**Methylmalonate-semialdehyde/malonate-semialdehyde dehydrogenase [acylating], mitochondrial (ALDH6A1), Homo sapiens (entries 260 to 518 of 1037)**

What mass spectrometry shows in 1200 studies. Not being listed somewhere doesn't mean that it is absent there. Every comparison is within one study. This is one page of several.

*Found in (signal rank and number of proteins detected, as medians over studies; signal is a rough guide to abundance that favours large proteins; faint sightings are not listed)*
* thyroid: #640 of 1900 (3 studies, 490 to 840)
* SGBS preadipocytes: #750 of 2600 (1 study)
* terminal ileum: #570 of 1500 (1 study)
* cancer-associated fibroblasts: #1200 of 6700 (2 studies, 920 to 1500)
* neural stem cell spheroids: #760 of 2600 (1 study)
* blastocyst: #1100 of 5800 (1 study)
* Calu-3 cells: #1300 of 7400 (2 studies, 990 to 1600)
* paraganglioma: #880 of 3500 (1 study)
* jejunal mucosa: #1200 of 6400 (1 study)
* midbrain organoids: #990 of 4400 (2 studies, 520 to 1500)
* neural stem cells: #1400 of 8400 (2 studies, 1100 to 1700)
* HFFF-TERT fibroblasts (Homo sapiens with Human betaherpesvirus 5): #1300 of 7000 (2 studies, 1200 to 1400)
* lung endothelial cells: #1400 of 8500 (1 study)
* aortic endothelial cells: #1200 of 6100 (2 studies, 980 to 1400)
* trophectoderm stem cells: #840 of 3000 (1 study)
* epidermis: #790 of 2600 (1 study)
* MCF-7 cells: #1000 of 4200 (33 studies, middle half 740 to 1200)
* iPSC-derived cardioids: #1100 of 4600 (1 study)
* esophagus: #1100 of 4600 (4 studies, 250 to 1600)
* osteoblasts: #1300 of 7100 (1 study)
* osteosarcoma cells: #1300 of 7100 (1 study)
* neural progenitor cells: #1200 of 5700 (5 studies, 980 to 1500)
* myospheres: #790 of 2500 (1 study)
* DAOY cells: #1300 of 7000 (1 study)
* THP-1 macrophages (Homo sapiens with Vaccinia virus): #1400 of 7200 (1 study)
* alveolar type 2 epithelial cells: #820 of 2600 (1 study)
* iPSC-derived midbrain dopaminergic neurons: #1300 of 6800 (2 studies, 1200 to 1500)
* lung: #950 of 3400 (9 studies, middle half 800 to 1000)
* HFFF-TERT fibroblasts (Homo sapiens with human cytomegalovirus): #1300 of 5800 (1 study)
* CD34+ bone marrow cells: #1100 of 4100 (1 study)
* skeletal muscle: #770 of 2100 (16 studies, middle half 650 to 920)
* aortic valve: #1000 of 3800 (1 study)
* neuroepithelial stem cells: #940 of 3200 (1 study)
* epithelium overlying fibroblastic foci: #830 of 2500 (1 study)
* NCI-H292 cells: #750 of 2000 (1 study)
* embryonic stem cells: #1400 of 7100 (6 studies, 790 to 1900)
* olfactory mucosa: #960 of 3300 (1 study)
* skin-derived mast cells: #1100 of 4100 (1 study)
* H4 cells: #1200 of 5100 (1 study)
* small airway: #880 of 2600 (1 study)
* pancreatic stellate cells: #1100 of 4200 (1 study)
* colon organoids: #1500 of 7500 (1 study)
* skeletal muscle myotubes: #1000 of 3400 (2 studies, 680 to 1300)
* BT-549 cells: #1400 of 7000 (3 studies, 940 to 2700)
* proximal colon: #680 of 1600 (1 study)
* infrarenal aorta: #840 of 2300 (1 study)
* Ewing sarcoma cells: #1500 of 7300 (1 study)
* MEL202 R625G-DEG cells: #1600 of 7900 (1 study)
* bile duct: #1200 of 4600 (1 study)
* double-positive cells: #1400 of 5800 (1 study)
* cancer cell lines: #1500 of 6900 (2 studies, 1200 to 1800)
* pluripotent stem cell-derived neurons: #1100 of 4100 (1 study)
* CD4+ T cells: #1600 of 7700 (3 studies, 1300 to 1900)
* bone marrow mesenchymal stromal cells: #1200 of 4800 (2 studies, 1000 to 1400)
* glioma stem cells: #1500 of 7000 (3 studies, 1400 to 1700)
* HepAD38 cells: #1200 of 4400 (1 study)
* skin: #1100 of 3400 (9 studies, middle half 960 to 1400)
* giant cell tumor of bone cells: #1500 of 7000 (1 study)
* rectal cancer: #1200 of 4000 (1 study)
* cortical plate: #930 of 2600 (1 study)
* hepatic stellate cells: #1500 of 6400 (1 study)
* luminal progenitor cells: #1400 of 5800 (1 study)
* MDA-MB-468 cells: #1500 of 6700 (3 studies, 1500 to 2600)
* OPM-2 cells: #1700 of 8100 (1 study)
* glioblastoma primary cells: #1000 of 3200 (1 study)
* RC-K8 cells: #1700 of 7800 (1 study)
* granulosa cells: #1200 of 4000 (4 studies, 930 to 1400)
* HCA2 fibroblasts: #830 of 2000 (1 study)
* fibroblastic foci: #980 of 2700 (1 study)
* skeletal muscle fibers: #900 of 2300 (6 studies, 510 to 990)
* distal colon: #750 of 1600 (1 study)
* iPSC-derived cortical neurons: #1400 of 5500 (2 studies, 1300 to 1500)
* blood: #590 of 950 (1 study)
* SW1463 cells: #1800 of 8600 (1 study)
* H441 cells: #1700 of 7600 (3 studies, 1200 to 1800)
* gastric cancer cell lines: #1700 of 7500 (1 study)
* melanoma: #1600 of 7300 (3 studies, 660 to 3900)
* ascending colon: #930 of 2300 (1 study)
* pancreatic tumor: #1400 of 5100 (4 studies, 950 to 1700)
* KM12SM cells: #1600 of 6700 (1 study)
* H9 embryonic stem cells: #1300 of 4600 (1 study)
* tonsil: #1400 of 5000 (1 study)
* air-liquid interface bronchial epithelial cultures (Homo sapiens with Rhinovirus C): #870 of 1900 (1 study)
* urinary bladder: #1400 of 4600 (1 study)
* mural thrombus: #840 of 1700 (1 study)
* MIA PaCa-2 cells: #1600 of 6100 (9 studies, middle half 1200 to 2200)
* Calu-3 cells (Homo sapiens with Severe acute respiratory syndrome coronavirus 2): #1700 of 7400 (4 studies, 1100 to 2400)
* KMS-34 cells: #1400 of 4700 (1 study)
* pleura: #1500 of 5500 (1 study)
* alveoli: #760 of 1400 (1 study)
* RH36 cells: #1300 of 4300 (1 study)
* trophectoderm-like cells: #1900 of 8600 (1 study)
* liver sinusoidal endothelial cells: #1700 of 6800 (1 study)
* neurons: #1600 of 5800 (1 study)
* lung alveoli: #850 of 1700 (1 study)
* iPSC-derived microglia: #1400 of 4800 (4 studies, 940 to 1800)
* Ewing sarcoma xenograft tumors (Homo sapiens with Mus musculus): #1600 of 5600 (1 study)
* ovarian clear cell carcinoma cells: #1600 of 6100 (1 study)
* U-87 MG cells: #1800 of 7400 (3 studies, 1200 to 2400)
* anus: #1100 of 2600 (1 study)
* CD4+ CAR-T cells: #1500 of 5100 (1 study)
* induced pluripotent stem cells: #1800 of 7700 (15 studies, middle half 1400 to 2000)
* KURAMOCHI cells: #1500 of 5100 (1 study)
* SK-N-SH cells: #1200 of 3300 (1 study)
* MDA-MB-231-LM2 cells: #1600 of 5600 (1 study)
* SW1990 cells: #1800 of 7000 (1 study)
* Kasumi-1 cells: #1400 of 4500 (3 studies, 1300 to 1700)
* NALM-6 cells: #1900 of 8100 (1 study)
* femoral artery: #1300 of 3600 (1 study)
* placenta: #850 of 1600 (1 study)
* pancreatic stroma: #960 of 2000 (1 study)
* intervertebral disc (Homo sapiens with Mycobacterium tuberculosis): #800 of 1400 (1 study)
* Burkitt lymphoma tumor: #1500 of 4900 (1 study)
* KBM-7 cells: #1900 of 7500 (1 study)
* SK-BR-3 cells: #1400 of 4400 (2 studies, 1000 to 1900)
* KGN cells: #1500 of 4600 (2 studies, 1200 to 1800)
* DLD-1 cells: #1800 of 6600 (5 studies, 1300 to 3000)
* blood platelets: #1300 of 3700 (2 studies, 580 to 2100)
* dermis: #1100 of 2500 (2 studies, 1000 to 1200)
* MV4-11 cells: #1800 of 6700 (5 studies, 1500 to 2000)
* intestinal organoid monolayers (Homo sapiens with microbial community): #1800 of 6300 (1 study)
* QBI-293 cells: #1900 of 7000 (1 study)
* HSMM-C3 cells: #1400 of 4100 (1 study)
* UPMD2 cells: #1300 of 3200 (1 study)
* A431/CCKBR cells: #1300 of 3500 (1 study)
* RS4;11 cells: #1700 of 5800 (1 study)
* patient-derived tumoroids: #1800 of 6600 (1 study)
* colorectal tumor: #1400 of 4000 (5 studies, 1100 to 2200)
* SH-SY5Y cells: #1900 of 7500 (12 studies, middle half 1200 to 2400)
* 92-1 cells: #1200 of 2900 (1 study)
* glioblastoma stem cells: #1200 of 2900 (2 studies, 880 to 1600)
* bronchoalveolar lavage fluid: #1500 of 4600 (1 study)
* duodenum: #870 of 1500 (1 study)
* placental villi (Homo sapiens with Zika virus): #1300 of 3200 (1 study)
* HCC1937 cells: #1400 of 4100 (1 study)
* bladder cancer cell lines: #1600 of 4900 (1 study)
* pancreatic β-like cell spheroids: #1100 of 2400 (1 study)
* NCI-H1975 cells: #2000 of 7900 (1 study)
* Panc 10.05 cells: #1700 of 5500 (1 study)
* mesenchymal stem cells: #1600 of 4800 (4 studies, 940 to 3200)
* induced regulatory T cells: #1400 of 3500 (1 study)
* tumor pericytes: #1700 of 5600 (1 study)
* U2OS cells: #1600 of 4800 (20 studies, middle half 1300 to 2100)
* JJN-3 cells: #2100 of 8400 (1 study)
* SK-N-SH cells (Homo sapiens with West Nile virus): #1300 of 3200 (1 study)
* KM12 cells: #1700 of 5500 (2 studies, 610 to 2800)
* N/TERT-1 keratinocytes: #1900 of 6900 (1 study)
* ARPE-19 cells: #1900 of 6600 (2 studies, 1300 to 2500)
* foreskin fibroblasts: #1700 of 5100 (2 studies, 1400 to 2000)
* lung airway cells: #900 of 1500 (1 study)
* iPSC-derived myoblasts: #1800 of 5700 (1 study)
* OVSAHO cells: #1600 of 5000 (1 study)
* Huh7 cells: #2000 of 7300 (10 studies, middle half 1300 to 2300)
* NIH:OVCAR-3 cells: #1600 of 4900 (1 study)
* HEK293T cells: #1800 of 5600 (37 studies, middle half 1600 to 2500)
* HAP1 cells: #2000 of 7100 (11 studies, middle half 1600 to 2200)
* seminal vesicle: #1000 of 1800 (1 study)
* MDA-MB-415 cells: #1500 of 4000 (1 study)
* bone marrow mesenchymal stem cells: #1800 of 5500 (2 studies, 1600 to 2000)
* dermal microvascular endothelial cells: #1900 of 6500 (1 study)
* iPSC-derived macrophages: #1600 of 4500 (4 studies, 1200 to 2000)
* NCI-H2030 cells: #1900 of 6200 (1 study)
* mature scar: #900 of 1400 (1 study)
* HEK293 Flp-In cells: #2200 of 8400 (1 study)
* cytotrophoblast progenitor cells: #1300 of 2900 (1 study)
* SUM159PT cells: #1800 of 5600 (3 studies, 1100 to 2900)
* ML-2 cells: #1800 of 5800 (1 study)
* bone marrow leukemic blasts: #1100 of 2200 (1 study)
* dermal interstitial fluid: #870 of 1300 (1 study)
* HFFF2 cells: #2000 of 6700 (1 study)
* CD3+ T cells: #1400 of 3100 (1 study)
* SW480 cells: #2100 of 7400 (6 studies, 1300 to 2800)
* frontal lobe: #1300 of 3000 (1 study)
* SK-N-SH cells (Homo sapiens with Japanese encephalitis virus): #1400 of 3200 (1 study)
* placental villi: #1400 of 3200 (1 study)
* conventional CD4+ T cells: #1300 of 3000 (1 study)
* coronary artery endothelial cells: #1500 of 3900 (4 studies, 820 to 2000)
* type 1 skeletal muscle fibers: #1100 of 1900 (1 study)
* astrocytes: #1700 of 4800 (2 studies, 930 to 2500)
* nasal epithelium ALI culture: #1600 of 4300 (1 study)
* placenta barrier model: #2100 of 7000 (1 study)
* BE(2)-C cells: #2100 of 7400 (1 study)
* HCCLM3 cells: #1900 of 5800 (1 study)
* AMO-1 cells: #1800 of 5300 (1 study)
* iPS cells: #1600 of 3800 (4 studies, 1000 to 3100)
* amnion: #1200 of 2100 (1 study)
* type 2 skeletal muscle fibers: #1100 of 1900 (1 study)
* PEO1 cells: #2000 of 6300 (1 study)
* sputum: #1300 of 2600 (1 study)
* PC-3 cells: #2100 of 7200 (6 studies, 1500 to 3100)
* gingival fibroblasts (Homo sapiens with Human alphaherpesvirus 1): #1800 of 5200 (1 study)
* MCF10A cells: #2000 of 6000 (8 studies, middle half 1700 to 2200)
* A549 cells (Homo sapiens with Influenza A virus): #2400 of 8600 (3 studies, 2100 to 3800)
* EOL-1 cells: #2000 of 5900 (1 study)
* OCI-AML3 cells: #1700 of 4300 (3 studies, 1200 to 2600)
* urine: #1200 of 2300 (2 studies, 990 to 1400)
* coronary artery smooth muscle cells: #1600 of 3700 (2 studies, 1500 to 1600)
* CHLA-266 cells: #1400 of 2700 (1 study)
* EA.hy926 cells: #2300 of 7900 (2 studies)
* nasal epithelium ALI culture (Homo sapiens with Severe acute respiratory syndrome coronavirus 2): #1700 of 4300 (1 study)
* OCI-Ly1 cells: #2300 of 7900 (1 study)
* MFM223 and MDA-MB-231 cells: #2200 of 6900 (1 study)
* lymphoblastoid cells: #1600 of 3600 (2 studies)
* MM.1S cells: #2000 of 5600 (8 studies, middle half 1700 to 2300)
* KYSE-270 cells: #2400 of 8300 (1 study)
* MRC-5 cells: #2000 of 5900 (1 study)
* SNU-387 cells: #2100 of 6300 (2 studies, 1900 to 2300)
* SET-2 cells: #2000 of 5900 (1 study)
* colorectal cancer organoids: #2100 of 6300 (2 studies, 1400 to 2800)
* CaOV3 cells: #1900 of 5000 (1 study)
* thymus: #1500 of 3100 (1 study)
* regulatory T cells: #1500 of 3100 (1 study)
* iPSC-derived midbrain progenitor cells: #2200 of 6700 (1 study)
* PNT1A cells: #2000 of 5300 (1 study)
* cultured cancer cells: #2500 of 8300 (1 study)
* SaOS-2 cells: #2000 of 5400 (2 studies, 1200 to 2800)
* KG-1a cells: #2100 of 6000 (1 study)
* monocytes: #1600 of 3400 (2 studies, 1300 to 1800)
* HEK293 cells: #2200 of 6800 (37 studies, middle half 1800 to 2700)
* RPMI-8226 cells: #2100 of 6200 (2 studies, 1500 to 2800)
* MUTZ-3 cells: #1800 of 4200 (1 study)
* dental pulp stem cells: #1800 of 4400 (1 study)
* aortic smooth muscle cells: #2000 of 5300 (1 study)
* pancreatic ductal adenocarcinoma xenograft (Homo sapiens with Mus musculus): #1400 of 2800 (1 study)
* Tig120 fibroblasts: #1600 of 3500 (1 study)
* BLM cells: #2400 of 7700 (1 study)
* OECM-1 cells: #2300 of 6700 (1 study)
* NCI-H1568 cells: #2300 of 7200 (1 study)
* kidney tubular epithelial cells: #2700 of 9200 (1 study)
* platelets: #1600 of 3500 (5 studies, 1400 to 1700)
* HMC3 cells: #2500 of 8100 (2 studies, 2100 to 2800)
* lymph node: #1200 of 2000 (1 study)
* BT-20 cells: #2200 of 6000 (2 studies)
* monocyte-derived macrophages: #2100 of 5700 (7 studies, 1000 to 3700)
* A549 cells: #2400 of 7200 (19 studies, middle half 2000 to 2900)
* COR-L24 cells: #2600 of 8500 (1 study)
* Flp-In T-REx 293 cells: #2500 of 8300 (1 study)
* T24 cells: #2500 of 7700 (2 studies, 2200 to 2700)
* CD8+ T cell clones: #1500 of 2800 (1 study)
* MD55A3 cells: #2400 of 7700 (1 study)
* A2780 cells: #2400 of 7300 (3 studies, 2300 to 3100)
* EBC-1 cells: #2400 of 7100 (1 study)
* MO3.13 cells: #1200 of 1700 (1 study)
* sperm: #2000 of 5000 (4 studies, 1500 to 2100)
* MRC-5 cells (Homo sapiens with Simian adenovirus Y25 with Severe acute respiratory syndrome coronavirus 2): #2200 of 5900 (1 study)
* myotubes: #1400 of 2500 (3 studies, 1400 to 2500)
* pluripotent stem cells: #2100 of 5600 (1 study)
* carotid atherosclerotic plaque: #1600 of 3000 (2 studies, 1000 to 2100)
* H1299 cells: #2100 of 5700 (2 studies, 1600 to 2600)
* OE19 cells: #1600 of 3200 (1 study)
* blood neutrophils: #1800 of 3900 (8 studies, middle half 1600 to 2100)
* SK-MEL-239 cells: #2000 of 4700 (1 study)
* GP2d cells: #2200 of 6200 (1 study)
* urothelial cells: #2500 of 7500 (1 study)
* head and neck squamous cell carcinoma tumor: #2800 of 9200 (1 study)
* MOLM-13 cells: #2500 of 7600 (2 studies, 2300 to 2700)
* LP-1 cells: #2600 of 8100 (1 study)
* CD8+ T cells: #1400 of 2400 (2 studies)
* umbilical vein endothelial cells: #2200 of 5600 (4 studies, 1300 to 3600)